Metabolites in serum of vehicle-treated mice measured by GC-MS

Serum was collected from mice given vehicle by oral gavage. They served as controls in a study of pharmacologic prolyl-hydroxylase (PHD) inhibition. Whole blood was allowed to clot at room temperature before the serum was separated. Small molecules were then extracted and measured on a gas chromatography–mass spectrometry platform.

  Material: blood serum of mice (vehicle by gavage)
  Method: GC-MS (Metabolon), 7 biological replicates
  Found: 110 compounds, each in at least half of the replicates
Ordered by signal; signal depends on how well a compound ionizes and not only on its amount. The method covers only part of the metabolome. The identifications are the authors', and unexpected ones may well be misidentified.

Lactic acid; Glucose; Phosphate; Urea; Glycerol; Citric acid; Alanine; Glycine; myo-Inositol; Cholesterol; Mannose; 3-Hydroxybutyric acid; Fructose; Oleic acid; 1,5-Anhydroglucitol; Lysine; Glutamic acid; trans-4-Hydroxyproline; Serine; Benzoic acid; SM with a 16:0 acyl chain; Glycerol 3-phosphate; Threonic acid; Malic acid.
Allantoin; Acetylphosphate; 2-Hydroxyisovaleric acid; Ornithine; 2-Hydroxybutyric acid; Succinic acid; Glycolic acid; Dimethylglycine; Methyl alpha-D-glucopyranoside; Sorbitol; Fumaric acid; Uracil; 2-Hydroxyisobutyric acid; 3-Hydroxyisobutyric acid; Gulonolactone; Glucuronic acid; Glyceric acid; Pyruvic acid; Pyrophosphate; cis-Vaccenic acid; Adipic acid; Alanylalanine; Indolelactic acid; Fucose.
Pimelic acid; Ribose; Asparagine; SM 18:1;O2/18:0; Inositol 1-phosphate; N-Acetylglycine; Erythritol; 2-Hydroxyglutaric acid; Methylphosphate; 2-Oxoglutaric acid; Glucose 6-phosphate; scyllo-Inositol; Erythronic acid (tentative); Ethanolamine; 2-(4-Hydroxyphenyl)propionic acid; 2-Aminobutyric acid; Erythrulose; alpha-Tocopherol; chiro-Inositol; Ascorbic acid: detected in 6 of 7; Campesterol; Pentadecanoic acid; Dihydrouracil; Ribitol.
N-Acetylneuraminic acid; Orotic acid; Sarcosine; Glycerol 2-phosphate; Pinitol; Arabinose: detected in 6 of 7; Ribulose; beta-Alanine; N-Acetylserine; FA 20:0; Dihydroxyacetone; N-Glycolylneuraminic acid; Pentose phosphate: detected in 5 of 7; 3-Phosphoglyceric acid: detected in 6 of 7; Arabonic acid; 4-Hydroxybutyric acid; 4-Hydroxybenzoic acid; Glutaric acid; Salicylic acid; N-Acetylaspartic acid: detected in 6 of 7; Xylonic acid; 3-Hydroxypyridine; Oxalic acid; Hydroxypyruvic acid.
DG 16:0_16:0; 2-Hydroxyadipic acid; Arabitol; Mannitol; 2-Oxoadipic acid: detected in 6 of 7; 1-Methylhistidine; beta-Sitosterol: detected in 6 of 7; 4-Hydroxyphenylacetic acid; Adenine: detected in 6 of 7; Xylitol; Glycylglycine: detected in 6 of 7; Indolepyruvic acid: detected in 5 of 7; Hypoxanthine: detected in 5 of 7; 7beta-Hydroxycholesterol: detected in 6 of 7.

Lactic acid, glucose, phosphate and urea lead the list, as expected for circulating metabolites. Serum lactate can rise while blood cells keep metabolising glucose during clotting at room temperature, so its level may partly reflect handling.